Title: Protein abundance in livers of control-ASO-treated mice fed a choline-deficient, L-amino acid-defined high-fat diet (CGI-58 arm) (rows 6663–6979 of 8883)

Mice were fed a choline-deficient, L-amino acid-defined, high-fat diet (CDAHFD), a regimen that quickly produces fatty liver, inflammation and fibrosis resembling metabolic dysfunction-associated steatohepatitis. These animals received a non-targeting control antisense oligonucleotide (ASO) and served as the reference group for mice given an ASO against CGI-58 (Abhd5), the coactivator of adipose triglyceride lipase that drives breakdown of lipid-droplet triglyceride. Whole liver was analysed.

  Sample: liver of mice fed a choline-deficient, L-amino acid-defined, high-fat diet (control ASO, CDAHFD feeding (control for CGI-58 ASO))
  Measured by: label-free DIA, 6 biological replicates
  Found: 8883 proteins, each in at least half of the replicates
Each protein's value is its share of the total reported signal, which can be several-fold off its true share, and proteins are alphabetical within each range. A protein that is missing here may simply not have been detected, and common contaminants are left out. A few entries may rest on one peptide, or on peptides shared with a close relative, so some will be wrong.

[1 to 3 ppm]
symbol	protein_name
Abhd17b	Alpha/beta hydrolase domain-containing protein 17B
Accs	1-aminocyclopropane-1-carboxylate synthase-like protein 1
Acd	Adrenocortical dysplasia protein
Adat2	tRNA-specific adenosine deaminase 2
Agpat4	1-acyl-sn-glycerol-3-phosphate acyltransferase delta
Aldh1l2	Mitochondrial 10-formyltetrahydrofolate dehydrogenase
Alox15	Polyunsaturated fatty acid lipoxygenase ALOX15
Ankib1	Ankyrin repeat and IBR domain-containing protein 1
Antxr1/Antxr2	Anthrax toxin receptor 1
Ap4b1	AP-4 complex subunit beta-1
Appbp2	Amyloid protein-binding protein 2
Arel1	Apoptosis-resistant E3 ubiquitin protein ligase 1
Arhgap23	Rho GTPase-activating protein 23
Arhgap26	Rho GTPase-activating protein 26
Arhgap27	Rho GTPase-activating protein 27
Arhgap4	Rho GTPase activating protein 4
Arhgap6	Rho GTPase-activating protein 6
Arhgap9	ArhGAP9
Arhgef15	Rho guanine nucleotide exchange factor 15
Arhgef17	Rho guanine nucleotide exchange factor 17
Arhgef37	Rho guanine nucleotide exchange factor 37
Arid2	AT-rich interactive domain-containing protein 2
Arl6ip4	ADP-ribosylation factor-like protein 6-interacting protein 4
Arnt	Aryl hydrocarbon receptor nuclear translocator
Atg101	Autophagy-related protein 101
Atg14	Beclin 1-associated autophagy-related key regulator
Atm	Serine-protein kinase ATM
Atp5if1	ATPase inhibitor, mitochondrial
Atxn1	Ataxin-1
B3galt1	Beta-1,3-galactosyltransferase 1
Bag2	BAG family molecular chaperone regulator 2
Bap1	Ubiquitin carboxyl-terminal hydrolase BAP1
Bmal1	Basic helix-loop-helix ARNT-like protein 1
Btk	Tyrosine-protein kinase BTK
C9orf72	Guanine nucleotide exchange factor C9orf72 homolog
Cacul1	CDK2-associated and cullin domain-containing protein 1
Camlg	Guided entry of tail-anchored proteins factor CAMLG
Carmil1	F-actin-uncapping protein LRRC16A
Cav2	Caveolin-2
Ccdc186	Coiled-coil domain-containing protein 186
Ccdc59	Thyroid transcription factor 1-associated protein 26
Ccdc88b	Coiled-coil domain-containing protein 88B
Ccdc91	Coiled-coil domain-containing protein 91
Ccnl1	Cyclin-L1
Ccnl2	Cyclin-L2
Ccnt2	Cyclin-T2
Cdc27	Cell division cycle protein 27 homolog
Cdk7	Cyclin-dependent kinase 7
Cep41	Centrosomal protein of 41 kDa
Cers5	Ceramide synthase 5
Cfap410	Cilia- and flagella-associated protein 410
Cfhr2	Complement factor H-related 2
Chd8	Chromodomain-helicase-DNA-binding protein 8
Chst13	Carbohydrate sulfotransferase
Cic	Protein capicua homolog
Cldn2	Claudin-2
Cldn5	Claudin-5
Clec14a	C-type lectin domain family 14 member A
Clic5	Chloride intracellular channel protein 5
Cmip	C-Maf-inducing protein
Coil	Coilin
Cpeb4	Cytoplasmic polyadenylation element-binding protein 4
Cript	Cysteine-rich PDZ-binding protein
Crtc3	CREB-regulated transcription coactivator 3
Cry2	Cryptochrome-2
Crygn	Gamma-crystallin N
Cxcl12	Stromal cell-derived factor 1
Cxxc1	CXXC-type zinc finger protein 1
Cyp26a1	Cytochrome P450 26A1
Cyp2d12	Cytochrome P450
Cyth4	Cytohesin-4
Dcaf6	DDB1- and CUL4-associated factor 6
Ddhd1	Phospholipase DDHD1
Ddx54	ATP-dependent RNA helicase DDX54
Desi1	Desumoylating isopeptidase 1
Dgkq	Diacylglycerol kinase theta
Dlc1	Rho GTPase-activating protein 7
Dmxl2	DmX-like protein 2
Dnajc17	DnaJ homolog subfamily C member 17
Dok1	Docking protein 1
Dqx1	ATP-dependent RNA helicase homolog DQX1
Dusp22	Dual specificity protein phosphatase 22
Dusp6	Dual specificity protein phosphatase 6
Dynlt1	Dynein light chain Tctex-type 1
E2f4	Transcription factor E2F4
Eef1akmt2	EEF1A lysine methyltransferase 2
Ehbp1	EH domain-binding protein 1
Eif1ad	Probable RNA-binding protein EIF1AD
Eif2ak4	eIF-2-alpha kinase GCN2
Eif4enif1	Eukaryotic translation initiation factor 4E transporter
Ep400	E1A-binding protein p400
Epdr1	Mammalian ependymin-related protein 1
Faim	Fas apoptotic inhibitory molecule 1
Fam185a	Protein FAM185A
Fam76a	Protein FAM76A
Fam76b	Protein FAM76B
Far1	Fatty acyl-CoA reductase 1
Fblim1	Filamin-binding LIM protein 1
Fcgbp	Fc fragment of IgG binding protein
Fem1b	Protein fem-1 homolog B
Fes	Tyrosine-protein kinase Fes/Fps
Fgd2	FYVE, RhoGEF and PH domain-containing protein 2
Fgfr2	Fibroblast growth factor receptor 2
Fgfr4	Fibroblast growth factor receptor 4
Fkbpl	FK506-binding protein-like
Fmc1	Protein FMC1 homolog
Fnbp4	Formin-binding protein 4
Fpgt	Fucose-1-phosphate guanylyltransferase
Fv4	MLV-related proviral Env polyprotein
Fzd7/Fzd1/Fzd2	Frizzled-7
Gga3	ADP-ribosylation factor-binding protein GGA3
Ggt6	Glutathione hydrolase 6
Gjb2	Gap junction beta-2 protein
Golm1	Golgi membrane protein 1
Gp9	Platelet glycoprotein IX
Gpatch1	G patch domain-containing protein 1
Gpc6	Glypican-6
Gpn3	GPN-loop GTPase 3
Gsdme	Gasdermin-E
Hddc2	5'-deoxynucleotidase HDDC2
Hps4	BLOC-3 complex member HPS4
Iap	IgE-binding protein
Ighmbp2	DNA-binding protein SMUBP-2
Ighv1-9	Immunoglobulin heavy variable V1-9
Igkv4-63	Immunoglobulin kappa variable 4-63
Igkv8-24	Immunoglobulin kappa chain variable 8-24
Il4i1	L-amino-acid oxidase
Insc	Protein inscuteable homolog
Ipo13	Importin-13
Iqcb1	IQ calmodulin-binding motif-containing protein 1
Irak1	Interleukin-1 receptor-associated kinase 1
Isg20	Interferon-stimulated gene 20 kDa protein
Itih5	Inter-alpha-trypsin inhibitor heavy chain H5
Itpkb	Kinase
Jam2	Junctional adhesion molecule B
Kat2a/Kat2b	Histone acetyltransferase KAT2A
Kbtbd7	Kelch repeat and BTB (POZ) domain containing 7
Kcnn2	Small conductance calcium-activated potassium channel protein 2
Kdm5a	Lysine-specific demethylase 5A
Kiaa0319l	Dyslexia-associated protein KIAA0319-like protein
Kifap3	Kinesin-associated protein 3
Klf13	Krueppel-like factor 13
Lama1	Laminin subunit alpha-1
Lama2	Laminin subunit alpha-2
Lbh	Protein LBH
Lect2	Leukocyte cell-derived chemotaxin-2
Leng8	Leukocyte receptor cluster member 8 homolog
Lmtk2	Serine/threonine-protein kinase LMTK2
Lpar1	Lysophosphatidic acid receptor 1
Lrch3	DISP complex protein LRCH3
Lrrc14	Leucine-rich repeat-containing protein 14
Ly75	Lymphocyte antigen 75
Lztr1	Leucine-zipper-like transcriptional regulator 1
Mafb	Transcription factor MafB
Malsu1	Mitochondrial assembly of ribosomal large subunit protein 1
Map2k5	Dual specificity mitogen-activated protein kinase kinase 5
Mapda	N6-Methyl-AMP deaminase
Mars2	Methionine--tRNA ligase, mitochondrial
Mbp	Myelin basic protein
Mctp2	Multiple C2 and transmembrane domain-containing protein 2
Med12	Mediator of RNA polymerase II transcription subunit 12
Med16	Mediator of RNA polymerase II transcription subunit 16
Med22	Mediator of RNA polymerase II transcription subunit 22
Mettl1	tRNA (guanine-N(7)-)-methyltransferase
Mical3	[F-actin]-monooxygenase MICAL3
Micall2	MICAL-like protein 2
Mmtag2	Multiple myeloma tumor-associated protein 2 homolog
Mospd1	Motile sperm domain-containing protein 1
Mpv17	Mitochondrial inner membrane protein Mpv17
Mrc2	C-type mannose receptor 2
Mrpl30	Large ribosomal subunit protein uL30m
Msl1	Male-specific lethal 1 homolog
Mtrfr	Mitochondrial translation release factor in rescue
Nbeal2	Neurobeachin-like protein 2
Ndor1	NADPH-dependent diflavin oxidoreductase 1
Nemp1	Nuclear envelope integral membrane protein 1
Neu3	Sialidase-3
Nfrkb	Nuclear factor related to kappa-B-binding protein
Nipa1	Magnesium transporter NIPA1
Nle1	Notchless protein homolog 1
Nlrp6	NACHT, LRR and PYD domains-containing protein 6
Nod1	Nucleotide-binding oligomerization domain-containing protein 1
Nol7	U3 small nucleolar RNA-associated protein NOL7
Nr1h3	Oxysterols receptor LXR-alpha
Nr2f1/Nr2f2	COUP transcription factor 1
Nsun5	28S rRNA (cytosine-C(5))-methyltransferase
Ntaq1	Protein N-terminal glutamine amidohydrolase
Ntmt1	N-terminal Xaa-Pro-Lys N-methyltransferase 1
Nup42	Nucleoporin NUP42
Oasl2	2'-5'-oligoadenylate synthase-like protein 2
Ogfod1	Prolyl 3-hydroxylase OGFOD1
Ormdl1	ORM1-like protein 1
Pam	Peptidyl-glycine alpha-amidating monooxygenase
Pan2	PAN2-PAN3 deadenylation complex catalytic subunit Pan2
Pbxip1	Pre-B-cell leukemia transcription factor-interacting protein 1
Pde4c	3',5'-cyclic-AMP phosphodiesterase 4C
Pdk4	[Pyruvate dehydrogenase (acetyl-transferring)] kinase isozyme 4, mitochondrial
Phf2/Phf8	Lysine-specific demethylase PHF2
Phf20l1	PHD finger protein 20-like protein 1
Phldb1	Pleckstrin homology-like domain family B member 1
Pign	GPI ethanolamine phosphate transferase 1
Pigw	Glucosaminyl-phosphatidylinositol-acyltransferase PIGW
Pik3cd	Phosphatidylinositol 4,5-bisphosphate 3-kinase catalytic subunit delta isoform
Pitpnm2	Membrane-associated phosphatidylinositol transfer protein 2
Pja1	E3 ubiquitin-protein ligase Praja-1
Pkd2	Polycystin-2
Plcb4	1-phosphatidylinositol 4,5-bisphosphate phosphodiesterase
Plcxd2	PI-PLC X domain-containing protein 2
Plekhm1	Pleckstrin homology domain-containing family M member 1
Plxnd1	Plexin-D1
Pola2	DNA polymerase alpha subunit B
Polr1g	DNA-directed RNA polymerase I subunit RPA34
Polr3e	DNA-directed RNA polymerase III subunit RPC5
Ppp1r3g	Protein phosphatase 1 regulatory subunit 3G
Ppp1r9a	Neurabin I
Ppp4r3b	Serine/threonine-protein phosphatase 4 regulatory subunit 3B
Prepl	Prolyl endopeptidase-like
Prkab2	5'-AMP-activated protein kinase subunit beta-2
Prph	Peripherin
Prrc2b	Protein PRRC2B
Ptpre	Receptor-type tyrosine-protein phosphatase epsilon
Ptrh1	Probable peptidyl-tRNA hydrolase
Q3UE31	Uncharacterized protein KIAA0930 homolog
Q8K039	Uncharacterized protein KIAA1143 homolog
Rabepk	Rab9 effector protein with kelch motifs
Rassf8	Ras association domain-containing protein 8
Reln	Reelin
Rfx5	DNA-binding protein Rfx5
Rgl2	Ral guanine nucleotide dissociation stimulator-like 2
Rgp1	RAB6A-GEF complex partner protein 2
Rnf130	E3 ubiquitin-protein ligase RNF130
Rnf185	E3 ubiquitin-protein ligase RNF185
Robo1	Roundabout homolog 1
Romo1	Reactive oxygen species modulator 1
Rpf1	Ribosome production factor 1
Rps6kc1	Ribosomal protein S6 kinase delta-1
Rpusd3	Mitochondrial mRNA pseudouridine synthase Rpusd3
Rspry1	RING finger and SPRY domain-containing protein 1
Rwdd2b	RWD domain-containing protein 2B
Saa3	Serum amyloid A-3 protein
Sc5d	Lathosterol oxidase
Scaf1	Splicing factor, arginine/serine-rich 19
Sec14l1	SEC14-like protein 1
Senp7	Sentrin-specific protease 7
Sergef	Secretion-regulating guanine nucleotide exchange factor
Sesn1	Sestrin-1
Sgk3	Serine/threonine-protein kinase Sgk3
Sh2d4a	SH2 domain-containing protein 4A
Shroom1	Protein Shroom1
Sik2	Serine/threonine-protein kinase SIK2
Sike1	Suppressor of IKBKE 1
Slc17a9	Voltage-gated purine nucleotide uniporter SLC17A9
Slc25a19	Mitochondrial thiamine pyrophosphate carrier
Slc25a40	Mitochondrial glutathione transporter SLC25A40
Slc2a3	Solute carrier family 2, facilitated glucose transporter member 3
Slc38a2	Sodium-coupled neutral amino acid symporter 2
Slc4a7	Sodium bicarbonate cotransporter 3
Slc66a2	Solute carrier family 66 member 2
Smg5	Nonsense-mediated mRNA decay factor SMG5
Smtn	Smoothelin
Snip1	Smad nuclear-interacting protein 1
Snx11	Sorting nexin-11
Snx13	Sorting nexin-13
Snx14	Sorting nexin-14
Spns1	Protein spinster homolog 1
Spon1	Spondin-1
Srcap	Snf2-related CREBBP activator protein
Srek1	Splicing regulatory glutamine/lysine-rich protein 1
Stx3	Syntaxin-3
Suds3	Sin3 histone deacetylase corepressor complex component SDS3
Sult1e1	Sulfotransferase 1E1
Suz12	Polycomb protein Suz12
Synm	Synemin
Taf1	Transcription initiation factor TFIID subunit 1
Taf2	Transcription initiation factor TFIID subunit 2
Taf4	TATA-box binding protein associated factor 4
Tank	TRAF family member-associated NF-kappa-B activator
Telo2	Telomere length regulation protein TEL2 homolog
Terf2	Telomeric repeat-binding factor 2
Tfeb	Transcription factor EB
Tgfbr1	TGF-beta receptor type-1
Thap11	THAP domain-containing protein 11
Timd2	T-cell immunoglobulin and mucin domain-containing protein 2
Tm6sf2	Transmembrane 6 superfamily member 2
Tmco6	Transmembrane and coiled-coil domain-containing protein 6
Tmem134	Transmembrane protein 134
Tmem161b	Transmembrane protein 161B
Tmem223	Transmembrane protein 223
Tmem41a	Transmembrane protein 41A
Tmem68	DGAT1/2-independent enzyme synthesizing storage lipids
Treh	Trehalase
Trim65	E3 ubiquitin-protein ligase TRIM65
Ttpal	Alpha-tocopherol transfer protein-like
Uchl1	Ubiquitin carboxyl-terminal hydrolase isozyme L1
Urgcp	Up-regulator of cell proliferation
Urm1	Ubiquitin-related modifier 1
Usb1	U6 snRNA phosphodiesterase 1
Usf1	Upstream stimulatory factor 1
Usp46	Ubiquitin carboxyl-terminal hydrolase 46
Utp25	U3 small nucleolar RNA-associated protein 25 homolog
Vps13b	Intermembrane lipid transfer protein VPS13B
Wdr83	WD repeat domain-containing protein 83
Wiz	Protein Wiz
Wrap53	Telomerase Cajal body protein 1
Wwp1	NEDD4-like E3 ubiquitin-protein ligase WWP1
Yju2	Splicing factor YJU2
Zc3h12c	Probable ribonuclease ZC3H12C
Zcchc17	Zinc finger CCHC domain-containing protein 17
Zfp512b	Zinc finger protein 512B
Zfp91	E3 ubiquitin-protein ligase ZFP91
Zfpm1	Zinc finger protein ZFPM1
Zmym4	Zinc finger MYM-type protein 4
Znf318	Zinc finger protein 318
Znf385a	Zinc finger protein 385A
Znf771	Zinc finger protein 771
Znhit2	Zinc finger HIT domain-containing protein 2
Zscan26	Zinc finger and SCAN domain-containing protein 26